# Dbp73D – Probable ATP-dependent RNA helicase Dbp73D in Drosophila melanogaster

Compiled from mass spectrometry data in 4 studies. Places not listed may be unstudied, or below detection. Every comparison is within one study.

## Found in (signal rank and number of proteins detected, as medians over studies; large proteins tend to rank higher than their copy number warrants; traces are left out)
- S2R+ cells	no. 1800 of 4200 (1 study)
- larva	no. 3500 of 5000 (1 study)
- prepupa	no. 4800 of 6900 (1 study)

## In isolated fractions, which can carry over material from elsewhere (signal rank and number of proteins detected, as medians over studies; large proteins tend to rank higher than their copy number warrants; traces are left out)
- Kc167 cells, nucleus	no. 550 of 3600 (1 study)
- L2-4 cells, chromatin	no. 890 of 3400 (1 study)